Protein content of albumin- and IgG-depleted plasma from hepatitis C patients before antiviral therapy (later responders) (rows 1–144 of 288)

Plasma was taken from people chronically infected with hepatitis C virus before they began direct-acting antiviral therapy. These patients went on to clear the virus. Direct-acting antivirals block viral proteins needed for replication, such as the NS3/4A protease, NS5A and the NS5B RNA polymerase. The plasma was heated to inactivate virus, depleted of albumin and IgG, digested with trypsin and measured by SWATH mass spectrometry against a serum protein library.

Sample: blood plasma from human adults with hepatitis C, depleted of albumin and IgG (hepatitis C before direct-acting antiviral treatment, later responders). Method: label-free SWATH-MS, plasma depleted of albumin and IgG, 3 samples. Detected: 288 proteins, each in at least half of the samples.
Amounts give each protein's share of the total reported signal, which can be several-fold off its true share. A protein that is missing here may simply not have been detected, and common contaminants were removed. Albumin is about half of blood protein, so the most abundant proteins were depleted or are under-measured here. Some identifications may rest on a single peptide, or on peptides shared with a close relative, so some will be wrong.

TF (Serotransferrin): 33%; APOA1 (Apolipoprotein A-I): 9.4%; HBB (Hemoglobin subunit beta): 7.4%; HP (Haptoglobin): 6.8%; HBA1 (Hemoglobin subunit alpha): 4.2%; GC (Vitamin D-binding protein): 3.1%; A2M (Alpha-2-macroglobulin): 2.9%; TTR (Transthyretin): 2.8%.
SERPINA1 (Alpha-1-antitrypsin): 2.4%; ALB (Albumin): 1.8%; KNG1 (Kininogen-1): 1.5%; ORM1 (Alpha-1-acid glycoprotein 1): 1%; A1BG (Alpha-1B-glycoprotein): 1%; AHSG (Alpha-2-HS-glycoprotein): 0.68%; CFH (Complement factor H): 0.66%; APOA4 (Apolipoprotein A-IV): 0.52%.
RBP4 (Retinol-binding protein 4): 0.51%; AFM (Afamin): 0.48%; APCS (Serum amyloid P-component): 0.47%; HPX (Hemopexin): 0.43%; AZGP1 (Zinc-alpha-2-glycoprotein): 0.41%; FGG (Fibrinogen gamma chain): 0.41%; APOH (Beta-2-glycoprotein 1): 0.36%; HRG (Histidine-rich glycoprotein): 0.35%.
AMBP (Protein AMBP): 0.32%; APOA2 (Apolipoprotein A-II): 0.28%; CP (Ceruloplasmin): 0.28%; F2 (Prothrombin): 0.28%; CLU (Clusterin): 0.27%; SERPINC1 (Antithrombin-III): 0.26%; ITIH2 (Inter-alpha-trypsin inhibitor heavy chain H2): 0.25%; LRG1 (Leucine-rich alpha-2-glycoprotein): 0.2%.
APOE (Apolipoprotein E): 0.19%; APOC1 (Apolipoprotein C-I): 0.18%; PPBP (Platelet basic protein): 0.16%; FGB (Fibrinogen beta chain): 0.15%; PLG (Plasminogen): 0.15%; ITIH4 (Inter-alpha-trypsin inhibitor heavy chain H4): 0.14%; CD5L (CD5 antigen-like): 0.14%; IGHA1 (Immunoglobulin heavy constant alpha 1): 0.14%.
C3 (Complement C3): 0.14%; VTN (Vitronectin): 0.14%; CFB (Complement factor B): 0.13%; SERPING1 (Plasma protease C1 inhibitor): 0.13%; CFHR4 (Complement factor H-related protein 4): 0.13%; SERPINF1 (Pigment epithelium-derived factor): 0.13%; APOC3 (Apolipoprotein C-III): 0.13%; CRP (C-reactive protein): 0.13%.
LUM (Lumican): 0.13%; VCAM1 (Vascular cell adhesion protein 1): 0.12%; HGFAC (Hepatocyte growth factor activator serine protease): 0.12%; SERPIND1 (Heparin cofactor 2): 0.12%; SERPINA3 (Alpha-1-antichymotrypsin): 0.11%; PGLYRP2 (N-acetylmuramoyl-L-alanine amidase): 0.11%; APOD (Apolipoprotein D): 0.11%; FGA (Fibrinogen alpha chain): 0.11%.
AGT (Angiotensinogen): 0.11%; C1S (Complement C1s subcomponent): 0.11%; F12 (Coagulation factor XII): 0.11%; F13A1 (Coagulation factor XIII A chain): 0.11%; APOB (Apolipoprotein B-100): 0.1%; C8A (Complement component C8 alpha chain): 0.1%; ACTG1 (Actin, cytoplasmic 2): 0.1%; C9 (Complement component C9): 0.092%.
ORM2 (Alpha-1-acid glycoprotein 2): 0.086%; FN1 (Fibronectin): 0.083%; C4BPA (C4b-binding protein alpha chain): 0.083%; GSN (Gelsolin): 0.082%; ITIH1 (Inter-alpha-trypsin inhibitor heavy chain H1): 0.08%; VWF (von Willebrand factor): 0.079%; IGKC (Immunoglobulin kappa constant): 0.078%; CHL1 (Neural cell adhesion molecule L1-like protein): 0.076%.
QSOX1 (Sulfhydryl oxidase 1): 0.075%; ECM1 (Extracellular matrix protein 1): 0.075%; C2 (Complement C2): 0.074%; ITIH3 (Inter-alpha-trypsin inhibitor heavy chain H3): 0.073%; IGHG1 (Immunoglobulin heavy constant gamma 1): 0.072%; FCGBP (IgGFc-binding protein): 0.071%; IGHV3-33 (Immunoglobulin heavy variable 3-33): 0.07%; APOM (Apolipoprotein M): 0.07%.
LCP1 (Plastin-2): 0.069%; LGALS3BP (Galectin-3-binding protein): 0.069%; F11 (Coagulation factor XI): 0.068%; IGHV3-7 (Immunoglobulin heavy variable 3-7): 0.068%; PROS1 (Vitamin K-dependent protein S): 0.064%; CFI (Complement factor I): 0.063%; SAA4 (Serum amyloid A-4 protein): 0.063%; MASP1 (Mannan-binding lectin serine protease 1): 0.063%.
C8B (Complement component C8 beta chain): 0.061%; CLEC3B (Tetranectin): 0.061%; TFRC (Transferrin receptor protein 1): 0.061%; ATRN (Attractin): 0.06%; GGH (Gamma-glutamyl hydrolase): 0.059%; SERPINF2 (Alpha-2-antiplasmin): 0.059%; TUBB4B (Tubulin beta-4B chain): 0.058%; TNXB (Tenascin-X): 0.058%.
IGHD (Immunoglobulin heavy constant delta): 0.057%; CDH5 (Cadherin-5): 0.056%; GPLD1 (Phosphatidylinositol-glycan-specific phospholipase D): 0.054%; APOC2 (Apolipoprotein C-II): 0.053%; HPR (Haptoglobin-related protein): 0.052%; SELL (L-selectin): 0.052%; FBLN1 (Fibulin-1): 0.051%; CFP (Properdin): 0.051%.
IGHV4-34 (Immunoglobulin heavy variable 4-34): 0.051%; IGHA2 (Immunoglobulin heavy constant alpha 2): 0.05%; FCN3 (Ficolin-3): 0.05%; IGHV3-30 (Immunoglobulin heavy variable 3-30): 0.049%; C6 (Complement component C6): 0.049%; IGHM (Immunoglobulin heavy constant mu): 0.048%; CPN2 (Carboxypeptidase N subunit 2): 0.047%; ABI3BP (Target of Nesh-SH3): 0.046%.
CNDP1 (Beta-Ala-His dipeptidase): 0.045%; PIGR (Polymeric immunoglobulin receptor): 0.045%; ADAMTS13 (A disintegrin and metalloproteinase with thrombospondin motifs 13): 0.045%; HSPA5 (Endoplasmic reticulum chaperone BiP): 0.044%; IGHG2 (Immunoglobulin heavy constant gamma 2): 0.043%; PF4 (Platelet factor 4): 0.043%; SERPINA4 (Kallistatin): 0.042%; SERPINA6 (Corticosteroid-binding globulin): 0.042%.
C1QB (Complement C1q subcomponent subunit B): 0.042%; C1R (Complement C1r subcomponent): 0.041%; ENO1 (Alpha-enolase): 0.041%; C1QC (Complement C1q subcomponent subunit C): 0.04%; CD14 (Monocyte differentiation antigen CD14): 0.04%; IGHG3 (Immunoglobulin heavy constant gamma 3): 0.04%; IGFALS (Insulin-like growth factor-binding protein complex acid labile subunit): 0.04%; SHBG (Sex hormone-binding globulin): 0.04%.
C7 (Complement component C7): 0.039%; GPX3 (Glutathione peroxidase 3): 0.039%; IGKV4-1 (Immunoglobulin kappa variable 4-1): 0.039%; BCHE (Cholinesterase): 0.039%; PI16 (Peptidase inhibitor 16): 0.038%; IGLV1-51 (Immunoglobulin lambda variable 1-51): 0.038%; F10 (Coagulation factor X): 0.038%; PZP (Pregnancy zone protein): 0.038%.
COMP (Cartilage oligomeric matrix protein): 0.038%; EFEMP1 (EGF-containing fibulin-like extracellular matrix protein 1): 0.037%; PON1 (Serum paraoxonase/arylesterase 1): 0.037%; DBH (Dopamine beta-hydroxylase): 0.036%; TGFBI (Transforming growth factor-beta-induced protein ig-h3): 0.036%; CFHR5 (Complement factor H-related protein 5): 0.035%; C5 (Complement C5): 0.035%; IL6ST (Interleukin-6 receptor subunit beta): 0.035%.

Transferrin dominates the list, followed by apolipoprotein A-I, haptoglobin and other liver-made plasma proteins. Hemoglobin beta and alpha chains rank among the most abundant, which likely reflects red-cell lysis during sampling rather than plasma biology. The acute-phase proteins C-reactive protein and serum amyloid A-1 are detected.